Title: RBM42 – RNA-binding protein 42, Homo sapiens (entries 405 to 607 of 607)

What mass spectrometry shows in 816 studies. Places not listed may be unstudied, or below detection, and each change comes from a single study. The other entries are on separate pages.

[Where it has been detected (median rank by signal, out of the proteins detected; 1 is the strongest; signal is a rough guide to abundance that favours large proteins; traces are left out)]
* MRC-5 cells	no. 3500 of 5900 (1 study)
* dermal lymphatic endothelial cells	no. 3100 of 4600 (1 study)
* cancer-associated fibroblasts	no. 3700 of 6700 (2 studies, 3500 to 3900)
* renal proximal tubular epithelial cells	no. 3900 of 7500 (1 study)
* HEK293T cells (Homo sapiens with Severe acute respiratory syndrome coronavirus 2)	no. 3300 of 5200 (1 study)
* T47D cells	no. 3400 of 5700 (4 studies, 2700 to 4100)
* SK-N-BE(2) cells	no. 3700 of 6600 (2 studies, 3500 to 3800)
* kidney tubules	no. 3200 of 5000 (1 study)
* pancreatic tumor	no. 4100 of 8200 (2 studies, 4000 to 4200)
* N/TERT keratinocytes	no. 3100 of 4700 (1 study)
* 1BR3-hTERT cells	no. 3900 of 7400 (1 study)
* HFF-1 cells (Homo sapiens with Human betaherpesvirus 5)	no. 3300 of 5100 (1 study)
* iPSC-derived midbrain progenitor cells	no. 3700 of 6700 (1 study)
* pericytes	no. 3700 of 6500 (1 study)
* hepatocytes	no. 3300 of 5100 (3 studies, 2800 to 3500)
* MCF7 and T47D cells	no. 4000 of 7400 (1 study)
* SUM159PT cells	no. 3400 of 5600 (5 studies, 1800 to 3700)
* HCCLM3 cells	no. 3500 of 5800 (1 study)
* SNU-C5 cells (Homo sapiens with Escherichia coli)	no. 4400 of 9100 (1 study)
* bone marrow plasma cells	no. 3300 of 4900 (2 studies, 2700 to 3900)
* SNU-C5 cells	no. 4200 of 8000 (1 study)
* LS180 cells	no. 4900 of 11000 (1 study)
* BT-549 cells	no. 4000 of 7200 (2 studies)
* Panc 10.05 cells	no. 3500 of 5500 (1 study)
* bone marrow mesenchymal stromal cells	no. 3600 of 5800 (1 study)
* transplanted colon organoids	no. 3900 of 6700 (1 study)
* OVSAHO cells	no. 3400 of 5000 (1 study)
* choroid plexus organoids	no. 3800 of 6300 (1 study)
* iPSC-derived astrocytes (Homo sapiens with JC polyomavirus)	no. 4200 of 7600 (1 study)
* WM239A cells	no. 4100 of 7200 (1 study)
* fibroblasts (Homo sapiens with human cytomegalovirus)	no. 3900 of 6600 (1 study)
* HEL cells	no. 3600 of 5500 (1 study)
* tumor pericytes	no. 3600 of 5600 (1 study)
* RPE1 cells	no. 3500 of 5100 (2 studies, 3000 to 3900)
* K029A cells	no. 3900 of 6300 (1 study)
* monocyte-derived macrophages	no. 3900 of 6300 (2 studies, 3700 to 4100)
* valve interstitial cells	no. 4300 of 7600 (1 study)
* retinal pigment epithelium	no. 4200 of 7100 (1 study)
* pancreatic neuroendocrine neoplasm	no. 4200 of 7000 (1 study)
* foreskin fibroblasts	no. 4700 of 9000 (1 study)
* SCaBER cells	no. 3700 of 5400 (1 study)
* NCI-H660 cells	no. 4900 of 9500 (1 study)
* OE33 cells	no. 3700 of 5500 (1 study)
* LM2 cells	no. 4300 of 7400 (1 study)
* kidney tubular epithelial cells	no. 4900 of 9200 (1 study)
* DKFZ-BT40 cells	no. 3800 of 5600 (1 study)
* Huh7 cells (Homo sapiens with MERS coronavirus)	no. 4200 of 6900 (1 study)
* MEL202 R625G-DEG cells	no. 4500 of 7900 (1 study)
* SW1463 cells	no. 4700 of 8600 (1 study)
* cholangiocytes	no. 4400 of 7500 (1 study)
* articular chondrocytes	no. 4400 of 7200 (1 study)
* GSC456 glioblastoma stem cells	no. 4300 of 7000 (1 study)
* synovial fibroblasts	no. 4000 of 6000 (1 study)
* Ewing sarcoma cells	no. 4400 of 7300 (1 study)
* iPSC-derived neuronal cells	no. 4600 of 7600 (1 study)
* mesangial cells	no. 4400 of 6800 (1 study)
* liver metastasis	no. 4500 of 7000 (1 study)
* GP2d cells	no. 4300 of 6200 (1 study)
* TEX cells	no. 4500 of 6800 (1 study)
* kidney tubulointerstitium	no. 4600 of 6800 (1 study)
* RCC4 cells	no. 4400 of 6300 (1 study)
* KBM-7 cells	no. 4900 of 7500 (1 study)
* osteosarcoma cells	no. 4700 of 7100 (1 study)
* colon goblet cells	no. 4700 of 6800 (1 study)
* giant cell tumor of bone cells	no. 4900 of 7000 (1 study)
* HFFF-TERT fibroblasts (Homo sapiens with Human betaherpesvirus 5)	no. 5100 of 7800 (1 study)
* head and neck squamous cell carcinoma tumor	no. 5800 of 9200 (1 study)

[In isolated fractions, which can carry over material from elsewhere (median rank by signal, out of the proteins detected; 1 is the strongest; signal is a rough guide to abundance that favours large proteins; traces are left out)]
* Jurkat cells, nucleus	no. 310 of 1900 (1 study)
* HEK293F cells, nucleus	no. 740 of 5100 (1 study)
* REH cells, nucleus	no. 390 of 1400 (1 study)
* HEK293 cells, nucleoplasm	no. 900 of 4000 (1 study)
* HEK293 cells, Sarkosyl-soluble fraction	no. 820 of 3300 (1 study)
* HEK293 cells, exported nanoparticle-condensate complexes	no. 740 of 2500 (1 study)
* naive pluripotent stem cells, chromatin	no. 1200 of 5600 (1 study)
* foreskin fibroblasts, nucleus	no. 1200 of 4500 (1 study)
* MDA-MB-231 cells, nucleus	no. 1300 of 4600 (1 study)
* IMR-90 cells, soluble fraction	no. 1900 of 7100 (1 study)
* fibroblasts, nucleus (Homo sapiens with Murine respirovirus)	no. 1900 of 6600 (1 study)
* IMR-90 cells, insoluble fraction	no. 2100 of 7300 (1 study)

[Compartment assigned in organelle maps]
* nucleus	U2OS cells, NCI-H1568 cells, NCI-H1975 cells, NCI-H2009 cells, NCI-H727 cells, HEK293 cells
* high-density nucleosol, including ribosome	HCC827 cells, MCF7 cells, NCI-H322 cells, U251 cells

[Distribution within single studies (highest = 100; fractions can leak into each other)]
* haematopoietic and lymphoid cancer cell lines 100, upper aerodigestive tract cancer cell lines 64, stomach cancer cell lines 62, autonomic ganglia cancer cell lines 59, down to thyroid cancer cells 27
* HCC1599 cells 100, HCC1937 cells 65, MDA-MB-468 cells 65, BT-549 cells 52, down to HCC2157 cells 48
* HT-29 cells 100, induced pluripotent stem cells 55, RKO cells 39
* UT-7 cells 100, EOL-1 cells 78, SIG-M5 cells 76, RS4;11 cells 75, down to HL-60 cells 33
* SU.86.86 cells 100, COR-L24 cells 58, KYSE-270 cells 37, TT cells 29
* HuH-1 cells 100, Hep3B cells 75, HLE cells 69, Huh7 cells 68, down to SNU-387 cells 37
* HPAC cells 100, MIA PaCa-2 cells 66, PANC-1 cells 66, SW1990 cells 63, down to AsPC-1 cells 32
* HuH-1 cells 100, Hep3B cells 74, HLE cells 68, Huh7 cells 67, down to SNU-387 cells 36
* MOLM-16 cells 100, K562 cells 64, NOMO-1 cells 49

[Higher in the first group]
* gemcitabine (20 nM, 24 h) vs untreated [human A375 melanoma cells]: 1.6x (n=3)
* NS1 G184R vs NS1 G184 virus (F103/M106 background) [human A549 cells]: 2.5x (n=6)
* NS1 G184R vs NS1 G184 virus (dsRNA-binding mutant, F103/M106 background) [human A549 cells]: 2.8x (n=6)
* triple-negative breast tumor vs matched adjacent non-tumor tissue [surgically resected breast tissue from patients with triple-negative breast cancer]: 1.7x (n=9)
* development group (neonates and infants) vs children and adults [brain microvessels isolated from post-mortem human cortex]: 2.3x (n=10)
* invasive carcinoma vs FOXJ1-negative epithelium [laser-microdissected epithelial cells from human fallopian tube lesions and high-grade serous carcinoma]: 2x (n=6)
* HSV-1 infection 36 h vs 0 h [human gingival fibroblasts cultured in vitro]: 2.4x (n=3)
* HSV-1 infection 48 h vs 0 h [human gingival fibroblasts cultured in vitro]: 2x (n=3)
* HSV-1 infection 72 h vs 0 h [human gingival fibroblasts cultured in vitro]: 2.3x (n=3)
* heat shock vs control [crude chromatin fraction of human HEK293 cells]: 2.3x (n=3)
* heat shock followed by recovery vs control [crude chromatin fraction of human HEK293 cells]: 2.4x (n=3)
* MG132 (from 2 h after infection) vs no MG132, in vaccinia virus infection at 12 h [human HFFF-TERT fibroblasts]: 1.3x (n=3)
* iPSC 201B7 vs parental dermal fibroblasts [human induced pluripotent stem cells 201B7 vs human dermal fibroblasts HDF1388 in culture]: 2x (n=3)
* day 5 vs day 0 of doxycycline-induced NGN3 differentiation [human NGN3-inducible iPSC-derived neurons (NGN3m line) differentiated in culture]: 1.6x (n=3)
* day 7 of differentiation vs day 0 iPSCs [human Ff-I01 iPSCs differentiated into hepatocyte-like cells in 2D culture]: 1.5x (n=3)
* hepatocellular carcinoma tumor vs adjacent non-tumor tissue [liver tissue from patients with hepatocellular carcinoma]: 3.1x (n=124)
* MALAT1 knockdown vs negative control [human LM3 hepatocellular carcinoma cells]: quantified only in MALAT1 knockdown (n=3)
* large cell neuroendocrine carcinoma vs adenocarcinoma [early-stage non-small cell lung cancer tumours]: 1.4x (n=10)
* 2 days after wounding vs 1 day after wounding [full-thickness skin biopsies from leg wounds of healthy older adults]: 1.3x (n=14)
* Semliki Forest virus infection vs mock [human THP-1 cells]: 1.9x (n=4)
* temozolomide for 6 days vs untreated [human U251 glioblastoma cells under continuous temozolomide treatment]: 1.8x (n=5)
* H2O2 (60 min) vs untreated [chromatin fraction of human U2OS cells]: 1.5x (n=4)

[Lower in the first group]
* PR8 virus with NS1 F103/M106 infection vs mock [human A549 cells]: 2.4x (n=6)
* 4 Gy ionizing radiation vs unirradiated, both PRDX6 knockdown [human A549 lung carcinoma cells]: 1.7x (n=3)
* EBV infection (7 days) vs uninfected [primary B cells isolated from human peripheral blood and cultured]: 1.3x (n=3)
* EBV infection (14 days) vs uninfected [primary B cells isolated from human peripheral blood and cultured]: 1.4x (n=3)
* EBV infection (28 days) vs uninfected [primary B cells isolated from human peripheral blood and cultured]: 1.4x (n=3)
* paraquat (100 µM, 24 h) vs untreated [primary human brain microvascular endothelial cells]: 2.5x (n=3)
* prototypic OROV BeAn infection vs mock [brain organoids derived from human induced pluripotent stem cells]: 2.5x (n=3)
* novel reassortant OROV infection vs mock [brain organoids derived from human induced pluripotent stem cells]: 2.1x (n=3)
* SARS-CoV-2 infection (24 h) vs mock [human Calu-3 cells]: 1.3x (n=3)
* neurons vs neural progenitor cells [cortical neurons differentiated from human induced pluripotent stem cells vs neural progenitor cells differentiated from human induced pluripotent stem cells]: 1.7x (n=6)
* cortical organoids (BrainPhys medium) vs undifferentiated iPSCs [10-week cortical organoids differentiated from human induced pluripotent stem cells vs human induced pluripotent stem cells (UCLiOO017-A-1 line)]: 2.1x (n=3)
* doxycycline-induced EWSR1-ERG knockdown vs untreated [human EW-3 Ewing sarcoma cells with doxycycline-inducible EWSR1-ERG shRNA]: 2.9x (n=3)
* 5 µM FRB44 vs untreated [patient-derived GNS166 glioma stem cells cultured as adherent neural stem cell cultures]: 1.8x (n=4)
* Httex1 72Q-GFP vs GFP alone [urea-soluble insoluble fraction of human HEK293 cells transfected with huntingtin exon 1 constructs]: 2x (n=3)
* doxycycline-induced wild-type SPG7 vs uninduced (DMSO) [human HEK cells with inducible His-tagged SPG7]: 1.5x (n=5)
* miR-940 overexpression vs control pre-miR transfection [human HT-1080 fibrosarcoma cells]: 1.7x (n=4)
* day 7 vs day 0 of differentiation [human imBMEP-A immortalized bone marrow erythroid progenitor cells]: 2x (n=8)
* day 1 vs day 0 of neuronal differentiation [H9 human embryonic stem cells differentiating into induced neurons by NGN2 induction]: 1.5x (n=2)
* day 2 vs day 0 of neuronal differentiation [H9 human embryonic stem cells differentiating into induced neurons by NGN2 induction]: 1.6x (n=2)
* day 4 vs day 0 of neuronal differentiation [H9 human embryonic stem cells differentiating into induced neurons by NGN2 induction]: 1.4x (n=2)
* day 8 vs day 0 of neuronal differentiation [H9 human embryonic stem cells differentiating into induced neurons by NGN2 induction]: 1.3x (n=2)
* day 7 of neuronal induction vs undifferentiated iPSCs [human iPSC-derived cells carrying doxycycline-inducible NGN2, cultured feeder-free]: 1.7x (n=3)
* day 14 of neuronal induction vs undifferentiated iPSCs [human iPSC-derived cells carrying doxycycline-inducible NGN2, cultured feeder-free]: 1.7x (n=3)
* day 14 of neuronal differentiation vs undifferentiated iPSCs [human KOLF2.1J iPSCs differentiated into neurons in culture]: 1.8x (n=5)
* day 21 of neuronal differentiation vs undifferentiated iPSCs [human KOLF2.1J iPSCs differentiated into neurons in culture]: 2.5x (n=5)
* day 28 of neuronal differentiation vs undifferentiated iPSCs [human KOLF2.1J iPSCs differentiated into neurons in culture]: 2.5x (n=5)
* HSV-1 (MOI 1, 5 days) vs mock infection [human iPSC-derived (KOLF2.1J) neurons differentiated for 21 days]: 1.6x (n=3)
* day 21 of differentiation vs day 0 iPSCs [human Ff-I01 iPSCs differentiated into hepatocyte-like cells in 2D culture]: 1.5x (n=3)
* activation for 6 h vs unstimulated [human Jurkat T cells]: 1.7x (n=3)
* palbociclib (7 days) vs DMSO, in serum-containing medium [human MDA-MB-231 breast cancer cells]: 1.5x (n=2)
* palbociclib (7 days) vs DMSO, serum-free medium for the last 24 h [human MDA-MB-231 breast cancer cells]: 1.4x (n=3)
* radioresistant vs parental (radiosensitive) [human MDA-MB-231 triple-negative breast cancer cells]: 2.1x (n=3)
* day 10 vs day 1 of differentiation, with IGF1 [primary human myotubes differentiated in culture from skeletal muscle myoblasts in serum-free medium]: 1.7x (n=4)
* RMC-7977 (168 h) vs DMSO [human PANC-1 pancreatic cancer cells]: 1.5x (n=3)
* 5 uM brequinar (7 days) vs DMSO [human PaTu-8902 pancreatic cancer cells]: 1.4x (n=3)
* doxycycline-induced EWSR1-FLI1 knockdown vs untreated [human RD-ES Ewing sarcoma cells with doxycycline-inducible EWSR1-FLI1 shRNA]: 1.8x (n=3)
* day 8 vs day 0 of neuronal induction, 2D culture [human ReNcell neural stem cells differentiated into neurons]: 1.4x (n=2)
* day 18 vs day 0 of neuronal induction, 2D culture [human ReNcell neural stem cells differentiated into neurons]: 1.9x (n=2)
* day 3 vs day 0 of neuronal induction, 3D culture [human ReNcell neural stem cells differentiated into neurons]: 1.4x (n=2)
* day 8 vs day 0 of neuronal induction, 3D culture [human ReNcell neural stem cells differentiated into neurons]: 1.6x (n=2)
* day 18 vs day 0 of neuronal induction, 3D culture [human ReNcell neural stem cells differentiated into neurons]: 2x (n=2)
* fixed for 20 min (1) vs fresh [single human RKO cells]: 1.5x (n=17)
* KSFM vs MEM culture medium in RWPE-1 cells [human RWPE-1 benign prostate epithelial cells]: 1.6x (n=3)
* VZV infection (48 h) vs uninfected [human SK-N-BE2 neuroblastoma cells]: 1.6x (n=12)
* SW620 vs SW480 cells [human SW620 colorectal adenocarcinoma cells vs human SW480 colorectal adenocarcinoma cells]: 1.3x (n=3)
* aging vs control [human WI-38 fibroblast cells]: 2x

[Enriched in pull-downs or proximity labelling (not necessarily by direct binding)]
* BirA*-ARGLU1 pull-down vs BirA* alone, both vehicle-treated [BioID streptavidin pull-downs of BirA*-ARGLU1 from human Flp-In T-REx 293 cells vs streptavidin pull-downs of BirA* control from human Flp-In T-REx 293 cells]: quantified only in ARGLU1 vehicle (n=2)
* RBM42-APEX2 pull-down vs parental control without APEX2, untreated [streptavidin pull-downs of biotinylated nuclear proteins from human HCT116 cells]: quantified only in RBM42-APEX2 untreated (n=3)
* RBM42-APEX2 pull-down vs parental control without APEX2, both etoposide-treated [streptavidin pull-downs of biotinylated nuclear proteins from human HCT116 cells]: quantified only in RBM42-APEX2 etoposide (n=3)
* anti-IGF2BP3 pull-down vs control IgG, tunicamycin [anti-IGF2BP3 or control IgG immunoprecipitates from human HCT116 cells]: quantified only in IGF2BP3 tunicamycin (n=3)
* wild-type FUBI-eS30-StHA pull-down vs HASt-GFP pull-down [StrepTactin pull-downs from human HEK293 Flp-In T-REx cells]: quantified only in FUBI-eS30 WT (n=3)
* G73,74A FUBI-eS30-StHA pull-down vs HASt-GFP pull-down [StrepTactin pull-downs from human HEK293 Flp-In T-REx cells]: quantified only in G73,74A mutant (n=3)
* G74V FUBI-eS30-StHA pull-down vs HASt-GFP pull-down [StrepTactin pull-downs from human HEK293 Flp-In T-REx cells]: quantified only in G74V mutant (n=3)
* full-length RNPS1-UltraID vs NLS-UltraID control [streptavidin pull-downs of biotinylated proteins from human HEK293 Flp-In T-REx cells expressing Myc-UltraID constructs]: quantified only in RNPS1 full-length (n=4)
* Flag-GNL3 pull-down vs Flag vector control pull-down [anti-Flag pull-downs from human HEK293 cells stably expressing Flag vector or Flag-GNL3]: quantified only in Flag-GNL3 (n=3)
* BirA*-CoREST1 pull-down vs BirA*-NLS [streptavidin pull-downs from human HEK293T cells transiently expressing BirA* fusion proteins]: 2.2x (n=3)
* N-terminal BirA-PAX3-FOXO1 proximity labelling vs BirA alone [streptavidin pull-downs of biotinylated proteins from human HEK293T cells]: 2.6x (n=4)
* BioID-Myc-EYA4 pull-down vs BioID-Myc alone [streptavidin pull-downs of biotinylated proteins from human HEK293T cells expressing BioID-Myc constructs]: 9.9x (n=4)
* K1 anti-dsRNA antibody pull-down vs control, after RNase T1 treatment [anti-dsRNA antibody pull-downs from RNase T1-treated human HEK293T cell lysate]: 2.5x (n=4)
* HA-PRRC2B long pull-down vs HA-mCherry control [anti-HA pull-downs from human HEK293T cells transiently expressing HA-tagged proteins]: quantified only in PRRC2B long (n=4)
* EMC1-myc (Bpa variants) pull-down vs empty vector control [anti-myc pull-downs from human HEK293T cells]: 4.1x (n=4)
* single-stranded DNA oligomer 034 pull-down vs beads only [lysates of interferon-treated, differentiated HBV-replicating HepG2H1.3 cells, pulled down with streptavidin beads]: 6.5x (n=4)
* single-stranded DNA oligomer 035 pull-down vs beads only [lysates of interferon-treated, differentiated HBV-replicating HepG2H1.3 cells, pulled down with streptavidin beads]: 6.9x (n=4)
* double-stranded DNA oligomer 033 pull-down vs beads only [lysates of interferon-treated, differentiated HBV-replicating HepG2H1.3 cells, pulled down with streptavidin beads]: 5x (n=4)
* HA-tagged IGF2BP2 pull-down vs empty-vector control pull-down, mock-infected [anti-HA pull-downs from human Huh7.5 hepatoma cells]: quantified only in IGF2BP2 mock (n=5)
* EV RNA-tagged pull-down vs control, 1 h co-incubation [RNA-binding protein pull-downs from human Jurkat T cells co-incubated with EVs from RBE cells]: quantified only in EV RNA 1 h (n=3)

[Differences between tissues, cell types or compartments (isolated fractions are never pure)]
* late vs early endosomes, infected without amphotericin B [Homo sapiens A549 cells]: 1.6x lower (n=3)
* nucleus vs cytosol, resting cells [Homo sapiens CD4+ T cells]: 3.9x higher (n=3)
* isolated cerebral vessels vs bulk cortical tissue [cortical brain tissue of healthy adult humans]: 3x higher (n=4)
* nucleus vs cytoplasm in mock-infected cells [Homo sapiens cultured cells]: 6.9x higher (n=4)
* cultured fibroblasts vs cultured keratinocytes [Homo sapiens]: 3x higher (n=5)
* foreskin fibroblasts vs H9 embryonic stem cells [Homo sapiens]: 1.4x lower (n=3)
* foreskin fibroblasts vs HS980 embryonic stem cells [Homo sapiens]: 1.3x lower (n=3)
* nuclear vs cytoplasmic fraction, mock-infected [Homo sapiens foreskin fibroblasts]: 9.4x higher (n=3)
* nuclear fraction vs cytoplasmic fraction [Homo sapiens HEK293F cells]: 6.1x higher (n=4)
* microsomes vs cell lysate [human HEK293T cells expressing cleavable epitope-tagged REEP5]: 1.3x higher (n=3)
* microsomes vs cell lysate [human HEK293T cells expressing cleavable epitope-tagged SEC61b]: 1.5x higher (n=3)
* HT-29 cells vs iPSCs [Homo sapiens]: 1.8x higher (n=3)
* neurites vs somata, wild-type ZNF804A [Homo sapiens iPSC-derived cortical neurons]: 6.2x lower (n=5)
* MCF-7 vs HEK293 cells [Homo sapiens]: 2x lower (n=3)

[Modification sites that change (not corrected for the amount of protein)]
* K409 acetylation (Q9BTD8): HDAC3 knockout with catalytically inactive HDAC3 vs wild type [human HAP1 cells]: 1.4x higher (n=3)
* S135 phosphorylation (Q9BTD8): 30 min anti-IgM stimulation vs unstimulated, both with DMSO solvent [human BL-2 Burkitt lymphoma cells]: 2.5x lower (n=2)
* S135 phosphorylation (Q9BTD8): MRTX1257 (24 h) vs DMSO [human MIA PaCa-2 pancreatic cancer cells]: 1.3x lower (n=4)
* S135 phosphorylation (Q9BTD8): cisplatin for 24 h vs untreated, V5-CT45 cells [human OVCAR5 ovarian cancer cells]: 2.5x lower (n=4)
* S135 phosphorylation (Q9BTD8): DYRK1B-SFB overexpression (doxycycline, 36 h) vs DYRK1B control line [human RPE1 epithelial cells]: 1.6x lower (n=2)
* S135 phosphorylation (Q9BTD8): DYRK1A(WT)-SFB overexpression vs parental [human RPE-1 retinal pigment epithelial cells]: 2.7x lower (n=4)
* S135 phosphorylation (Q9BTD8): kinase-dead DYRK1A(K188R)-SFB vs wild-type DYRK1A-SFB overexpression [human RPE-1 retinal pigment epithelial cells]: 2.8x higher (n=4)
* S135 phosphorylation (Q9BTD8): LB-100 (4 µM, 12 h) vs untreated [human SW-480 colorectal adenocarcinoma cells]: 3.8x higher (n=4)
* S171 phosphorylation (Q9BTD8): cisplatin for 24 h vs untreated, V5-CT45 cells [human OVCAR5 ovarian cancer cells]: 3.3x lower (n=4)
* S171 phosphorylation (Q9BTD8): DYRK1A(WT)-SFB overexpression vs parental [human RPE-1 retinal pigment epithelial cells]: 1.6x lower (n=4)
* S171 phosphorylation (Q9BTD8): kinase-dead DYRK1A(K188R)-SFB vs wild-type DYRK1A-SFB overexpression [human RPE-1 retinal pigment epithelial cells]: 1.6x higher (n=4)